Homo sapiens Rab9 effector protein with kelch motifs (RABEPK) [Q7Z6M1] (entries 1 to 173 of 346)

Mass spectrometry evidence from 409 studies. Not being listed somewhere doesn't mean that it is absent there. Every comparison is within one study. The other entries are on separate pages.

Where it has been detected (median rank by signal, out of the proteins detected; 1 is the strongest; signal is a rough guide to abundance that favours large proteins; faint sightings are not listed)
mature monocyte-derived dendritic cells (Homo sapiens with human herpesvirus 1) | #860 of 3800 (1 study)
monocyte-derived mature dendritic cells (Homo sapiens with Human alphaherpesvirus 1) | #1200 of 3900 (1 study)
mature monocyte-derived dendritic cells | #1400 of 3800 (1 study)
monocyte-derived mature dendritic cells | #1400 of 3900 (1 study)
monocyte-derived mature dendritic cells (Homo sapiens with Human alphaherpesvirus 2) | #1400 of 3900 (1 study)
RC-K8 cells | #2100 of 7800 (1 study)
umbilical vein endothelial cells | #1900 of 6300 (2 studies, 87 to 3700)
AML cells | #1900 of 6200 (2 studies, 750 to 3000)
NCI-H2030 cells | #1900 of 6200 (1 study)
HaCaT cells | #2100 of 7100 (4 studies, 1500 to 2700)
mature monocyte-derived dendritic cells (Homo sapiens with human herpesvirus 2) | #1600 of 3800 (1 study)
HaCaT cells (Homo sapiens with Human alphaherpesvirus 1) | #2100 of 5800 (1 study)
Merkel cell carcinoma xenograft tumor (Homo sapiens with Mus musculus) | #2900 of 11000 (1 study)
choroid plexus organoids | #2300 of 6300 (1 study)
VL-17A cells | #2400 of 6100 (1 study)
induced hepatocytes | #2400 of 5900 (1 study)
RPMI-8226 cells | #2500 of 6200 (2 studies, 2100 to 2900)
lentoid bodies | #3000 of 8700 (1 study)
H1299 cells | #2800 of 7500 (2 studies, 2200 to 3500)
mesangial cells | #2700 of 6800 (1 study)
RKO cells | #2700 of 6500 (6 studies, 2100 to 3200)
SK-MEL-28 cells | #3500 of 11000 (1 study)
T cells | #2200 of 4400 (1 study)
1321N1 cells | #3500 of 11000 (1 study)
BT-474 cells | #2700 of 6100 (3 studies, 2200 to 3900)
ES-2 cells | #2400 of 4800 (1 study)
ovarian clear cell carcinoma cells | #2700 of 6100 (1 study)
SNU-423 cells | #2800 of 6600 (1 study)
MCF7 and T47D cells | #3000 of 7400 (1 study)
Jurkat cells | #3000 of 7500 (9 studies, middle half 2100 to 3600)
GSC456 glioblastoma stem cells | #2900 of 7000 (1 study)
EBC-1 cells | #2900 of 7100 (1 study)
SNU-C5 cells (Homo sapiens with Escherichia coli) | #3400 of 9100 (1 study)
melanoma cells | #3000 of 7400 (1 study)
HFFF-TERT fibroblasts (Homo sapiens with Human betaherpesvirus 5) | #3100 of 7800 (1 study)
A2780 cells | #3000 of 7300 (3 studies, 2700 to 5000)
pancreatic cancer cells | #3000 of 7000 (2 studies, 2500 to 3400)
HUVEC-CS cells | #2700 of 5900 (1 study)
NCH82 cells | #1800 of 2600 (1 study)
U-87 MG cells | #3100 of 7400 (1 study)
EA.hy926 cells | #3200 of 7900 (2 studies, 2700 to 3600)
JeKo-1 cells | #2700 of 5500 (1 study)
BT-549 cells | #2800 of 6100 (2 studies, 2600 to 3100)
colon | #2500 of 4800 (1 study)
NB1 cells | #3300 of 8300 (2 studies, 3100 to 3600)
D283 Med cells | #3600 of 9600 (1 study)
KCNR cells | #3400 of 8700 (1 study)
SK-OV-3 cells | #2500 of 4900 (1 study)
HepG2 cells | #3100 of 7000 (16 studies, middle half 2800 to 3400)
BJ-5ta cells | #3000 of 6400 (1 study)
C3A cells | #2200 of 3400 (1 study)
BLM cells | #3300 of 7700 (1 study)
KURAMOCHI cells | #2600 of 5100 (1 study)
T47D cells | #2700 of 5300 (2 studies, 2600 to 2900)
IMR-32 cells | #2100 of 3200 (1 study)
lymphoma cell lines | #3600 of 9100 (1 study)
mammary epithelial and breast cancer cell lines | #2500 of 4300 (1 study)
MAST109 cells | #3500 of 8700 (1 study)
skin fibroblasts | #3200 of 7300 (2 studies, 2900 to 3500)
HMy2.C1R cells | #3300 of 7700 (1 study)
PSN1 cells | #3600 of 8900 (1 study)
NCI-H1975 cells | #3400 of 7900 (1 study)
bladder cancer cell lines | #2700 of 4900 (1 study)
MRC-5 cells | #2900 of 5900 (1 study)
motor cortex | #2100 of 3000 (1 study)
OECM-1 cells | #3100 of 6700 (1 study)
H460 cells | #3100 of 6500 (1 study)
LP-1 cells | #3500 of 8100 (1 study)
SNU-C5 cells | #3500 of 8000 (1 study)
microglia | #3300 of 7200 (1 study)
Mast97 cells | #3600 of 8700 (1 study)
GAMG cells | #3200 of 7000 (2 studies, 3100 to 3400)
MM.1S cells | #3200 of 6900 (4 studies, 1800 to 3400)
MRC-5 cells (Homo sapiens with Simian adenovirus Y25 with Severe acute respiratory syndrome coronavirus 2) | #3000 of 5900 (1 study)
mesenchymal stem cells | #3400 of 7500 (1 study)
OPM-2 cells | #3500 of 8100 (1 study)
A-498 cells | #3400 of 7400 (1 study)
cancer cell lines | #3300 of 6900 (2 studies, 2600 to 3900)
cultured breast cell line | #3300 of 6900 (1 study)
iPSC-derived neurons | #3600 of 8200 (2 studies, 3200 to 4000)
induced neurons | #3600 of 8000 (2 studies, 3200 to 4000)
KBM-7 cells | #3500 of 7500 (1 study)
U1 cells (Homo sapiens with Human immunodeficiency virus 1) | #3200 of 6400 (1 study)
SW1990 cells | #3400 of 7000 (1 study)
NIH:OVCAR-3 cells | #2800 of 4900 (1 study)
HEK293T cells | #3200 of 6400 (25 studies, middle half 2500 to 3700)
SW620 cells | #3300 of 6800 (3 studies, 2300 to 3700)
AsPC-1 cells | #3000 of 5300 (2 studies, 2700 to 3200)
HEK293A cells | #2700 of 4400 (1 study)
A375 cells | #3300 of 6800 (7 studies, 2700 to 4500)
LS1034 cells | #3600 of 7900 (1 study)
Flp-In T-REx 293 cells | #3700 of 8300 (1 study)
K562 cells | #3400 of 6900 (17 studies, middle half 2900 to 3500)
Panc-1 cells | #3300 of 6600 (5 studies, 3000 to 3800)
urothelial cells (Homo sapiens with BK polyomavirus) | #3600 of 7500 (1 study)
keratinocytes | #2700 of 4200 (2 studies, 2600 to 2800)
SW480 cells | #3600 of 7400 (6 studies, 2900 to 3900)
trophectoderm-like cells | #3900 of 8600 (1 study)
Panc 10.05 cells | #3100 of 5500 (1 study)
OVSAHO cells | #2900 of 5000 (1 study)
Hep3B2.1-7 cells | #3400 of 6600 (1 study)
HEK293 cells | #3600 of 7200 (20 studies, middle half 3000 to 4200)
foreskin fibroblasts | #3600 of 7200 (1 study)
HL-60 cells | #3100 of 5500 (2 studies, 2600 to 3700)
cardiac fibroblasts | #2600 of 3900 (1 study)
NT2-D1 cells | #2900 of 4800 (1 study)
T-ALL cells | #3600 of 7500 (1 study)
MEG-01 cells | #3600 of 7400 (1 study)
liver | #3300 of 6100 (3 studies, 3000 to 4900)
urothelial cells | #3700 of 7500 (1 study)
IGROV1 cells | #3100 of 5200 (1 study)
U937 cells | #3400 of 6400 (3 studies, 3200 to 3700)
HCT116 cells | #3500 of 6700 (16 studies, middle half 2900 to 4100)
testis | #3200 of 5700 (1 study)
renal proximal tubular epithelial cells (Homo sapiens with BK polyomavirus) | #3700 of 7500 (1 study)
medulloblastoma tumor | #3900 of 8300 (1 study)
SW1463 cells | #4000 of 8600 (1 study)
OCI-AML2 cells | #2900 of 4400 (1 study)
prostate cancer cells | #4200 of 9600 (1 study)
Ramos cells | #3500 of 6700 (2 studies, 3200 to 3900)
mobilized peripheral blood CD34+ cells | #3900 of 8300 (1 study)
glioma stem cells | #4000 of 8500 (2 studies)
T24 cells | #3800 of 7700 (2 studies, 3700 to 4000)
embryoid bodies | #3700 of 7200 (1 study)
PC-3 cells | #3800 of 7500 (4 studies, 2500 to 5100)
SK-N-BE(2)-C cells | #3000 of 4700 (1 study)
renal proximal tubular epithelial cells | #3800 of 7500 (1 study)
Huh7 cells | #4000 of 8200 (5 studies, 2800 to 5200)
OE33 cells | #3200 of 5500 (1 study)
QBI-293 cells | #3700 of 7000 (1 study)
IMR-90 cells | #3800 of 7500 (1 study)
Kasumi-1 cells | #2900 of 4500 (3 studies, 2000 to 3600)
dermal fibroblasts | #3800 of 7500 (2 studies, 3500 to 4100)
A549 cells | #3700 of 7200 (15 studies, middle half 3400 to 4100)
LM3 cells | #3200 of 5300 (1 study)
cultured adipocytes | #3400 of 6000 (1 study)
MDA-MB-231 cells | #3500 of 6400 (9 studies, middle half 3400 to 4000)
HCC1937 cells | #2800 of 4100 (1 study)
iPSC-derived astrocytes | #3700 of 6900 (2 studies, 3700 to 3800)
LNCaP cells | #3600 of 6400 (4 studies, 3300 to 4300)
Caco-2 cells | #3000 of 4500 (3 studies, 1900 to 4300)
SaOS-2 cells | #3800 of 7000 (1 study)
germinal vesicle oocytes | #3500 of 6000 (1 study)
AC16 cells | #3700 of 6500 (2 studies, 3300 to 4000)
aortic smooth muscle cells | #3300 of 5300 (1 study)
glioblastoma cells | #3900 of 7200 (3 studies, 3200 to 4100)
iPSC-derived endothelial cells | #3800 of 6700 (1 study)
DLD-1 cells | #4300 of 8900 (3 studies, 4300 to 5200)
K029A cells | #3700 of 6600 (1 study)
iPSC-derived macrophages | #3900 of 7200 (2 studies, 3300 to 4500)
MIA PaCa-2 cells | #3600 of 6100 (5 studies, 3200 to 4800)
OV81.2 cells | #3900 of 7200 (1 study)
LS180 cells | #4800 of 11000 (1 study)
bone marrow mesenchymal stem cells | #3500 of 5500 (2 studies, 2600 to 4300)
Hs 578T cells | #3400 of 5500 (1 study)
SK-N-BE(2) cells | #3800 of 6600 (2 studies, 3600 to 3900)
telencephalic organoids | #3600 of 5900 (1 study)
medulloblastoma | #4100 of 7700 (2 studies, 3800 to 4400)
NCI-H292 cells | #3600 of 6000 (1 study)
Ewing sarcoma cells | #4000 of 7300 (1 study)
A673 cells | #3700 of 6300 (1 study)
A549 cells (Homo sapiens with Simian adenovirus Y25 with Severe acute respiratory syndrome coronavirus 2) | #3800 of 6400 (1 study)
HAP1 cells | #4000 of 7200 (8 studies, middle half 3800 to 4600)
HPAC cells | #3700 of 6100 (1 study)
JJN-3 cells | #4400 of 8400 (1 study)
iPSC-derived myoblasts | #3600 of 5700 (1 study)
induced pluripotent stem cells | #4200 of 7900 (9 studies, middle half 3100 to 4500)
SK-MEL-2 cells | #3800 of 6600 (1 study)
Ewing sarcoma xenograft tumors (Homo sapiens with Mus musculus) | #3600 of 5600 (1 study)
Flp-In 293 cells | #4200 of 7700 (1 study)
Caco-2 cells (Homo sapiens with Severe acute respiratory syndrome coronavirus 2) | #3300 of 4900 (1 study)
lung endothelial cells | #4400 of 8500 (1 study)
retinal pigment epithelium | #4000 of 7100 (1 study)